Title: Serum lipid withdrawal in mouse pancreatic cancer cells grown in RPMI-1640 (rows 1–185 of 371)

Mouse KrasG12D; Trp53-null pancreatic ductal adenocarcinoma cells in RPMI-1640 were switched for 24 hours to serum that had been chemically stripped of lipids, and compared with cells given untreated serum. Without lipoproteins from serum, cells must rely on their own synthesis of fatty acids and cholesterol. In RPMI, which has ample arginine, SREBP1-driven lipogenesis is expected to remain active.

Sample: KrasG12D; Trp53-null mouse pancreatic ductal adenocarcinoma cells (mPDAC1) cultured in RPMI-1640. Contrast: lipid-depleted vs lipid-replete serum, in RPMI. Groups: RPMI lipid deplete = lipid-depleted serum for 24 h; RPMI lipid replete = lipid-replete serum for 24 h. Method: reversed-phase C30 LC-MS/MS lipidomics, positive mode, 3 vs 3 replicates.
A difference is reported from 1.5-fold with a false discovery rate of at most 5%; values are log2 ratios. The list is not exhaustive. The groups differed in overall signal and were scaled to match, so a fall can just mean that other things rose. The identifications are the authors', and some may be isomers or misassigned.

Of 665 compounds tested, 171 were higher and 200 lower in “RPMI lipid deplete” than in “RPMI lipid replete”.

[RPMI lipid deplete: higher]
Compound	Log2 ratio	q
SM 39:1;O3	+3.9	0.008
PC 16:1_16:1	+3.4	3e-05
PC 29:2	+3.3	0.0003
HexCer 42:1;O2	+3.2	0.0003
HexCer 20:0;O2/20:4	+3.2	6e-05
HexCer 38:1;O2	+3.2	3e-05
PE 32:2	+3.2	0.0003
HexCer 18:1;O2/18:4	+3.1	0.0001
HexCer 18:2;O2/16:0	+2.9	7e-05
PE 38:7	+2.8	8e-05
PC 28:1	+2.7	6e-05
PC 32:2	+2.7	0.0002
PE O-36:1	+2.5	0.0003
PE O-18:2_20:1	+2.5	0.001
PE 18:3_18:2	+2.5	0.003
PE P-18:1_16:1	+2.5	0.003
PA O-22:3_18:1	+2.5	0.001
PE P-18:0/18:1	+2.5	0.001
PE 34:2	+2.4	0.0003
PE P-17:0_18:1	+2.4	0.005
PC 30:1	+2.3	7e-05
HexCer 18:1;O2/22:1	+2.3	0.0001
PC O-33:1	+2.3	0.0003
PE O-38:6	+2.3	0.008
PE P-16:0_16:1	+2.3	0.002
PE 38:8	+2.2	0.002
HexCer 18:1;O2/16:0	+2.2	6e-05
PE P-18:0_16:1	+2.2	0.001
PA O-18:2_18:1	+2.2	0.001
PE 20:4_16:1	+2.2	0.0004
PE 32:1	+2.2	0.0005
Cer 18:1;O2/16:0	+2.2	0.0002
PC 16:1_18:1	+2.2	0.0002
PE P-17:1_18:1	+2.1	0.02
PC 31:3	+2.1	0.002
PE 38:6	+2.0	0.001
PC O-36:1	+2.0	6e-05
PE P-18:1/18:1	+2.0	0.0008
HexCer 18:1;O2/22:0	+1.9	0.0001
PC O-38:2	+1.9	0.0001
SM 34:0;O2	+1.9	0.003
PE O-36:5	+1.9	0.01
PC 31:1	+1.9	0.001
PC O-38:1	+1.8	0.0001
PC 35:6	+1.8	0.002
PE P-16:0/20:5	+1.8	0.006
HexCer 18:1;O2/14:0	+1.8	0.0006
HexCer 20:1;O2/24:1	+1.8	0.002
HexCer 44:1;O2	+1.8	0.001
PE O-34:1	+1.7	0.002
PE P-16:0_16:0	+1.7	0.04
PC O-36:0	+1.7	0.0002
SM 43:4;O3	+1.6	0.02
PE 37:1	+1.6	0.01
PC P-37:9	+1.6	0.0008
PC O-36:2	+1.6	0.0003
PE 32:0	+1.6	0.002
PE P-18:0_20:3	+1.6	0.02
SM 33:1;O2	+1.6	0.004
PC O-41:11	+1.6	0.001
PE 36:4	+1.6	0.008
PE 20:4_16:0	+1.6	0.001
PE P-18:0_23:1	+1.6	0.0006
PE 18:2_20:4	+1.5	0.005
HexCer 36:4;O2	+1.5	0.004
PE 38:5	+1.5	0.006
DG 18:1_18:1	+1.5	0.004
TG P-6:0_12:0_18:1	+1.5	0.004
PE 38:1	+1.5	0.01
PE 36:2	+1.4	0.002
PE P-18:1/18:2	+1.4	0.007
LPE 18:1	+1.4	0.004
PC O-14:1/16:0	+1.4	0.002
PS 36:1	+1.4	0.04
PE 18:0_20:3	+1.4	0.003
PC 33:1	+1.4	0.004
PE 38:2	+1.4	0.006
PE 34:0	+1.4	0.006
PE O-18:2_20:2	+1.4	0.002
PC 38:3	+1.4	0.002
PE 18:1_20:4	+1.4	0.002
PE 20:5_16:0	+1.4	0.006
PE P-14:0_20:4	+1.3	0.05
PE P-20:3_20:4	+1.3	0.01
PE 40:5	+1.3	0.009
PC O-37:8	+1.3	0.02
PC 18:1_18:1	+1.3	0.0006
PE O-18:1_20:3	+1.3	0.01
PE P-18:1_22:3	+1.3	0.02
LPC 29:0	+1.3	0.001

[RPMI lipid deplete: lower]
Molecule	Log2 ratio	q
CE 17:1	-7.5	0.0003
CE 18:3	-6.2	3e-05
CE 18:0	-6.2	7e-05
CE 16:0	-5.9	8e-05
CE 18:2	-5.8	3e-05
CE 20:2	-5.6	0.0002
TG 18:2_22:6_24:1	-5.4	0.0001
CE 16:1	-5.4	4e-05
CE 20:3	-5.3	6e-05
CE 20:4	-5.2	3e-05
CE 24:4	-4.9	6e-05
CE 22:5	-4.9	3e-05
CE 22:3	-4.9	0.0003
TG 16:1_22:5_24:6	-4.8	0.0009
CE 22:6	-4.5	3e-05
TG 18:0_22:4_22:6	-4.5	0.001
TG 22:6_37:3	-4.5	0.0003
TG 17:1_18:1_24:1	-4.2	0.0007
CE 22:4	-4.0	6e-05
TG 18:1_18:4_20:4	-3.8	0.0002
Cholesterol	-3.8	7e-05
TG 52:7	-3.7	0.001
TG 18:0_20:4_20:5	-3.7	0.0005
TG 22:6_34:4	-3.7	0.001
TG 16:2_22:3_22:5	-3.7	0.0008
CE 18:1	-3.6	6e-05
TG 22:5_40:2	-3.6	0.003
TG 18:0_22:4_22:5	-3.4	0.001
TG 17:1_18:1_22:3	-3.3	0.001
TG 18:1_20:4_24:1	-3.3	0.0005
TG 16:0_18:1_25:1	-3.3	0.003
CE 20:1	-3.2	8e-05
TG 18:1_20:3_22:5	-3.2	0.001
TG 14:1_20:4_21:1	-3.2	0.0003
BMP 22:6_22:6	-3.1	0.04
TG 18:1_19:0_20:3	-3.0	0.002
TG 20:4_38:4	-3.0	0.0002
TG 14:1_44:7	-2.9	0.0002
TG 18:1_20:0_22:6	-2.9	0.003
TG 18:1_19:0_20:4	-2.9	0.002
TG 12:1_22:5_23:0	-2.9	0.0006
TG 16:1_22:4_22:5	-2.8	0.0004
TG 14:1_18:1_22:6	-2.8	0.0003
TG 15:0_20:1_22:1	-2.8	0.008
TG 18:1_20:1_22:5	-2.7	0.0004
TG O-16:0_22:5_22:6	-2.7	0.0001
TG 18:1_18:3_22:5	-2.7	0.0003
TG 18:2_22:6_22:6	-2.6	0.01
TG 18:2_20:3_20:4	-2.6	0.001
SM 52:3;O3	-2.6	0.0007
TG 19:0_39:6	-2.6	0.0002
PC O-42:6	-2.6	0.0003
TG 18:1_18:3_20:4	-2.5	0.0003
TG 7:0_20:3_29:1	-2.5	0.0005
TG 18:1_18:3_22:1	-2.5	0.0005
PC O-37:7	-2.4	0.0003
TG 16:0_17:0_18:1	-2.4	0.0008
TG 17:0_18:1_18:1	-2.4	0.001
TG 14:1_20:4_22:1	-2.4	0.0003
TG 15:0_18:1_20:4	-2.4	0.003
TG 20:0_20:1_20:3	-2.3	0.004
PC 44:6	-2.3	0.02
TG 17:0_18:1_20:3	-2.3	0.0007
SM 52:2;O3	-2.3	0.0006
PC 44:12	-2.2	0.0002
Cer 18:2;O2/23:0	-2.2	0.0005
TG 16:0_17:0_20:4	-2.2	0.0004
TG 16:0_20:3_22:1	-2.2	0.001
PC 44:8	-2.2	0.0008
TG 18:1_18:3_20:1	-2.2	0.0004
TG 13:1_16:0_24:2	-2.2	0.0005
TG 16:0_18:0_22:6	-2.1	0.0005
TG O-20:1_16:1_22:5	-2.1	0.0004
TG O-16:0_16:0_18:3	-2.1	0.008
TG O-16:0_22:5_22:5	-2.1	0.0005
TG 19:1_35:4	-2.0	0.0005
TG 16:0_18:0_20:4	-2.0	0.0005
TG 12:0_18:1_26:4	-2.0	0.0006
TG O-12:0_22:1_22:6	-2.0	0.0004
TG 12:0_18:3_20:0	-2.0	0.007
TG O-18:1_18:1_22:6	-2.0	0.0005
TG 18:2_20:2_20:3	-2.0	0.005
TG 14:1_20:0_20:3	-1.9	0.0005
TG O-16:1_22:3_22:4	-1.9	0.006
TG 16:0_18:2_20:4	-1.9	0.0005
PC 44:10	-1.9	0.0003
TG 18:1_18:1_20:5	-1.9	0.005
TG 18:1_20:0_22:4	-1.8	0.01
TG O-43:7_15:0	-1.8	0.0006
TG 18:0_18:1_20:4	-1.8	0.0006
Cer 18:1;O2/23:0	-1.8	0.0005

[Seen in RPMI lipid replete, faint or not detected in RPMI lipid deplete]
Molecule	Replicates detected
TG 12:0_18:0_19:0	3/3
CE 24:3	3/3
TG 18:1_22:5_24:1	3/3
TG 22:6_42:4	3/3

Cholesteryl esters of nearly every chain length fall steeply, together with free cholesterol and triacylglycerols rich in polyunsaturated chains, consistent with loss of serum lipoprotein uptake. The rises are mostly phospholipids with short saturated or monounsaturated chains, such as PC 16:1_16:1, PE 32:2, PC 32:2 and PC 30:1, fitting a shift toward de novo fatty acid synthesis.